## Endogenous peptidome of whole Asian citrus psyllid (Diaphorina citri)

Native peptides were extracted from whole Asian citrus psyllids, the insect that spreads the bacteria behind the citrus disease Huanglongbing. Several extraction chemistries were used (phenol, chloroform–methanol and TCA/acetone), and small peptides were separated from proteins by ultrafiltration. The peptides were not digested with trypsin, so each row is the precursor protein that naturally occurring peptides map to, including processed neuropeptides and breakdown fragments.

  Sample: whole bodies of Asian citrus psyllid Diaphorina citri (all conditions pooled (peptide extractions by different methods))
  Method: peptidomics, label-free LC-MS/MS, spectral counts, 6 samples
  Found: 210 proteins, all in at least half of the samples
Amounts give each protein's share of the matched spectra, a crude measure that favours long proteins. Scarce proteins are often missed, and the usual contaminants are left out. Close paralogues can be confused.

symbol	protein	amount (%)
LOC103514781	Allergen Cr-PI	22
LOC103512418	Myosin heavy chain, muscle-like	4
A0A2U9PFS9	Neuropeptide NPLP3	2.1
A0A2U9PFS5	Neuropeptide PDF	2.1
LOC108253232	Uncharacterized protein LOC108253232	1.5
LOC103514029	RNA-binding protein 14-like	1.4
LOC108253070	homeobox protein 2-like	1.4
LOC103508718	Paramyosin, long form	1.4
LOC103513243	Allatostatins	1.3
LOC103518836	Death-associated protein 1	1.3
LOC103519424	Cuticle protein 7-like	1.3
LOC103524647	Uncharacterized protein LOC103524647 isoform X1	1.2
LOC103521595	Predicted GPI-anchored protein 58	1.2
A0A6G7S618	Cathepsin L-like protein	1.2
LOC103518540	Prisilkin-39-like	1.1
LOC103510411	Uncharacterized protein LOC103510411 isoform X1	0.99
LOC103516946	Uncharacterized protein LOC103516946	0.98
LOC103507521	thioredoxin-dependent peroxiredoxin	0.94
LOC103516120	PBAN-type neuropeptides-like	0.88
LOC103517923	Lon protease homolog	0.88
LOC103511709	Cuticle protein 12.5-like	0.86
Q0PXZ1	Putative mitochondrial NADH dehydrogenase (Ubiquinone) 1 alpha subcomplex	0.84
LOC103518597	Alpha-crystallin B chain	0.77
LOC103523241	Uncharacterized protein LOC103523241	0.76
LOC113469268	Uncharacterized protein LOC113469268	0.7
LOC103517780	PDZ and LIM domain protein 3 isoform X1	0.69
LOC103507338	ATP synthase-coupling factor 6, mitochondrial	0.68
LOC103510601	ER degradation-enhancing alpha-mannosidase-like protein 1	0.66
LOC103518206	Serine protease inhibitor 3/4 isoform X1	0.64
LOC113468189	Uncharacterized protein LOC113468189	0.64
LOC108253671	Uncharacterized protein LOC108253671	0.62
LOC103509286	Malate dehydrogenase, mitochondrial	0.62
LOC103520391	Alpha-endosulfine	0.58
LOC103510946	Phosphoglycerate kinase	0.58
LOC103512041	ATP synthase subunit beta	0.55
LOC103514844	Keratin-associated protein 19-2-like isoform X1	0.49
LOC103510564	Cytochrome b-c1 complex subunit 2, mitochondrial	0.49
LOC103513319	Uncharacterized protein LOC103513319	0.48
LOC108253501	Uncharacterized protein LOC108253501	0.48
LOC108253615	ATP synthase subunit alpha, mitochondrial-like	0.47
LOC103509941	Cytochrome c oxidase subunit 6A1, mitochondrial-like isoform X2	0.46
LOC103507048	Cytochrome c	0.46
LOC103516640	Glyceraldehyde-3-phosphate dehydrogenase	0.46
LOC103507921	Uncharacterized protein LOC103507921 isoform X2	0.45
LOC103516095	Phosphatidylinositol-binding clathrin assembly protein LAP	0.42
LOC103515486	Uncharacterized protein LOC103515486	0.42
LOC103514197	Titin homolog	0.41
LOC103512868	Neprilysin-1-like	0.4
LOC103512488	Aspartate, glycine, lysine and serine-rich protein	0.39
LOC103505689	Citrate synthase	0.39
LOC103517300	ATP synthase F1 subunit epsilon	0.39
LOC103512332	Carboxylesterase 1E	0.38
A0A2U9PFQ0	AstB	0.38
LOC103508851	Prohormone-2-like	0.37
LOC103515738	Uncharacterized protein LOC103515738 isoform X1	0.36
LOC103524980	Proteoglycan 4-like	0.35
LOC103514327	Uncharacterized protein LOC103514327	0.35
LOC108253554	Uncharacterized protein LOC108253554	0.35
LOC103507303	cold shock domain-containing protein CG9705-like	0.34
CSP4	Chemosensory protein 4	0.34
LOC103509123	Programmed cell death 6-interacting protein	0.33
LOC113472958	tachykinins	0.32
LOC103518880	Electron transfer flavoprotein subunit beta	0.32
LOC113467714	phosphoglycerate mutase (2,3-diphosphoglycerate-dependent)	0.32
LOC103513642	Endothelial differentiation-related factor 1 homolog	0.31
LOC103523529	Protein lethal(2)essential for life-like	0.3
LOC103511705	Extensin-1-like	0.3
LOC103520577	Pyrroline-5-carboxylate reductase	0.27
A0A2U9PG09	Neuropeptide	0.27
LOC103513027	Calponin	0.26
LOC103509189	Cysteine proteinase CG12163	0.26
LOC103504905	cuticle protein 19.8-like	0.26
LOC103522857	Uncharacterized protein LOC103522857	0.25
LOC103520612	Short neuropeptide F-like	0.25
LOC103507681	Chorion class high-cysteine HCB protein 13-like	0.25
LOC103515838	Dormancy-associated protein 2-like isoform X1	0.25
LOC103516677	Larval cuticle protein A2B-like	0.25
LOC103511987	60S ribosomal protein L7	0.24
LOC103515160	PDZ and LIM domain protein Zasp-like isoform X1	0.24
LOC103514700	Protein LSM14 homolog A	0.24
LOC113471532	Uncharacterized protein LOC113471532	0.24
LOC103519259	Protein lingerer-like	0.24
LOC103524328	Myosin heavy chain, muscle-like isoform X5	0.23
LOC103524327	Thymosin beta-like	0.23
LOC103519819	40S ribosomal protein S10-like	0.23
LOC108253865	Acyl-CoA-binding protein homolog 1 isoform X1	0.22
LOC103508959	Calpain-A isoform X1	0.22
LOC108253008	Uncharacterized protein LOC108253008	0.22
LOC108252712	Peptidyl-prolyl cis-trans isomerase	0.21
LOC103507361	Succinate--CoA ligase	0.21
LOC103510587	40S ribosomal protein S3	0.21
LOC103509550	dihydropyrimidinase	0.21
LOC103512808	Dihydrolipoamide acetyltransferase component of pyruvate dehydrogenase complex	0.2
LOC103514153	Endocuticle structural glycoprotein SgAbd-2-like	0.2
LOC103523210	Uncharacterized protein LOC103523210	0.19
LOC103524312	Thymosin beta	0.19
LOC103506532	Protein obstructor-E	0.19
LOC103506133	Protein TFG isoform X1	0.19
LOC103520562	DNA-directed RNA polymerase II subunit RPB1-like	0.18
LOC108252078	Uncharacterized protein LOC108252078	0.18
LOC103505110	Pollen-specific leucine-rich repeat extensin-like protein 2	0.18
LOC103508123	Lysosomal aspartic protease-like	0.17
LOC103506723	Cysteine proteinase COT44-like	0.17
LOC103513958	Protein yellow-like	0.17
Q0PXX8	Small ribosomal subunit protein uS2	0.17
LOC103514182	Sorting nexin-3	0.17
LOC103521603	Uncharacterized protein LOC103521603	0.17
LOC103514985	Elongation factor 1-alpha	0.16
LOC103510188	Aconitate hydratase, mitochondrial	0.16
LOC103506970	Small ribosomal subunit protein eS6	0.15
LOC103508000	Myosin light chain alkali	0.15
LOC103510466	Flocculation protein FLO11-like	0.15
A0A2U9PFR7	Neuropeptide NTL	0.15
LOC103514764	Uncharacterized protein LOC103514764	0.15
LOC103508853	NADH dehydrogenase [ubiquinone] 1 beta subcomplex subunit 5, mitochondrial	0.15
LOC103511253	Flocculation protein FLO11-like	0.15
LOC103512304	Proteasome subunit alpha type	0.15
LOC103514540	Nucleolin	0.15
LOC103516234	Cytochrome c oxidase copper chaperone	0.15
LOC103515161	PDZ and LIM domain protein Zasp-like	0.15
LOC103508448	Large ribosomal subunit protein uL16	0.15
LOC103508335	Dihydropteridine reductase	0.14
LOC103510915	Uncharacterized protein LOC103510915	0.14
LOC103510457	Uncharacterized protein LOC103510457 isoform X1	0.14
LOC103518515	Transgelin	0.14
LOC103506688	40S ribosomal protein S14	0.14
LOC103507575	obscurin-like	0.14
GST-7	Glutathione S-transferase GST-7	0.14
LOC103516544	UTP--glucose-1-phosphate uridylyltransferase-like	0.13
LOC103512792	Glutathione S-transferase 1	0.13
LOC103505812	Transgelin	0.13
LOC103516822	Late histone H1-like	0.13
LOC103510513	Eukaryotic translation initiation factor 3 subunit A	0.13
LOC103512380	microsomal epoxide hydrolase	0.13
LOC103515989	Large ribosomal subunit protein eL33	0.13
LOC103505801	Glycine-rich cell wall structural protein 1.0-like	0.13
LOC103517373	Uncharacterized protein LOC103517373 isoform X1	0.13
LOC103519269	Spermine oxidase-like isoform X1	0.13
LOC103519993	muscle-specific protein 20-like	0.13
LOC103512056	Cathepsin B	0.12
LOC103514323	Heat shock protein 83	0.12
LOC103505344	10 kDa heat shock protein, mitochondrial	0.12
LOC103518168	IQ domain-containing protein N	0.11
LOC103509025	Hepatocyte growth factor-regulated tyrosine kinase substrate	0.11
LOC103520645	Adenylate kinase isoenzyme 1-like	0.1
LOC103524910	Neuromodulin	0.1
LOC103511808	Importin subunit alpha	0.1
LOC103507166	Uncharacterized protein LOC103507166 isoform X1	0.1
LOC103511957	acetyl-CoA C-acyltransferase	0.1
LOC103508667	Uncharacterized protein LOC103508667	0.1
LOC103511547	Uncharacterized protein LOC103511547	0.099
LOC103516169	ADP/ATP translocase	0.094
LOC103513788	Tubulin alpha chain	0.093
LOC103510655	folate gamma-glutamyl hydrolase	0.092
LOC103514696	Polyubiquitin-B isoform X1	0.09
LOC103513817	endoplasmic reticulum chaperone BiP-like	0.09
LOC103505055	Glutaredoxin-2, mitochondrial	0.089
LOC103513761	Histone H1-II-like	0.088
Q0PXV5	peptidylprolyl isomerase	0.085
LOC103518306	Histone H1-like	0.084
LOC103522103	Uncharacterized protein LOC103522103	0.084
LOC103523199	Vitellogenin-A1-like	0.083
LOC103505869	MICOS complex subunit	0.083
LOC103517436	TPPP family protein CG45057	0.082
LOC103518366	NADH dehydrogenase [ubiquinone] 1 alpha subcomplex subunit 2	0.081
LOC103518446	Thioredoxin-like isoform X1	0.08
LOC103524768	titin	0.073
LOC103514770	Large ribosomal subunit protein eL38	0.071
LOC103512635	Pleiotrophin-A-like isoform X1	0.071
LOC103505152	Beta-hexosaminidase	0.07
LOC113470588	Uncharacterized protein LOC113470588	0.065
LOC108252665	Chorion peroxidase-like	0.065
LOC103515340	Uncharacterized protein LOC103515340 isoform X1	0.064
LOC103510136	RNA helicase	0.061
LOC103506837	Zinc finger CCCH domain-containing protein 11A-like	0.061
LOC103514102	Extensin-like isoform X1	0.061
LOC103513455	Uncharacterized protein LOC103513455	0.06
LOC103508917	Vesicle-associated membrane protein 2	0.059
A0A2U9PFQ1	Neuropeptide CCH1	0.058
LOC103506397	Superoxide dismutase	0.057
LOC103524184	Uncharacterized protein LOC103524184	0.057
LOC103507316	Charged multivesicular body protein 4c isoform X1	0.057
LOC103516824	Uncharacterized protein LOC103516824	0.057
LOC103507688	Ornithine aminotransferase	0.055
LOC103507072	Inter-alpha-trypsin inhibitor heavy chain H3-like	0.055
LOC103509921	Histone H1-III isoform X1	0.054
LOC103512376	Uncharacterized protein LOC103512374	0.054
LOC103511827	Polyadenylate-binding protein 4	0.048
LOC103522353	Troponin I	0.045
LOC103521664	peptidylprolyl isomerase	0.045
LOC103510569	Pro-resilin-like isoform X1	0.045
LOC103522878	Extensin-like	0.043
LOC103512170	Endocuticle structural glycoprotein SgAbd-2-like isoform X1	0.041
LOC103512626	Amino acid transporter AVT1J	0.041
LOC103520002	Uncharacterized protein LOC103520002 isoform X1	0.041
LOC103512654	J domain-containing protein	0.04
LOC103513123	NADH dehydrogenase [ubiquinone] iron-sulfur protein 3, mitochondrial	0.04
LOC103507496	Uncharacterized protein LOC103507496	0.04
LOC103515678	Carboxypeptidase	0.039
LOC103512800	Skin secretory protein xP2-like	0.039
LOC103514425	3-ketoacyl-CoA thiolase, mitochondrial isoform X1	0.039
LOC108254655	Failed axon connections	0.038
LOC103506519	Uncharacterized protein LOC103506519	0.038
LOC103515795	Uncharacterized protein LOC103515795 isoform X1	0.038
LOC103516000	Transcription initiation factor TFIID subunit 1-like	0.038
LOC103515598	Uncharacterized protein LOC103515598	0.036
LOC103507435	Spectrin beta chain	0.036
LOC103517540	Diuretic hormone class 2	0.036
LOC103505489	Protein transport protein Sec24A isoform X1	0.036
LOC103515990	Serine/threonine-protein phosphatase 2A 56 kDa regulatory subunit epsilon isoform-like	0.036

Precursors of several insect neuropeptides rank high, including neuropeptide-like precursor 3, pigment-dispersing factor, allatostatins and a PBAN-type precursor, which fits the focus on signalling peptides. Much of the rest comes from muscle (myosin heavy chain, paramyosin), cuticle proteins and mitochondrial enzymes, most likely breakdown fragments. Values are each precursor's share of all matched spectra in extracts pooled across extraction methods. They reflect how often its endogenous peptides were detected, not how abundant the intact protein is in the insect.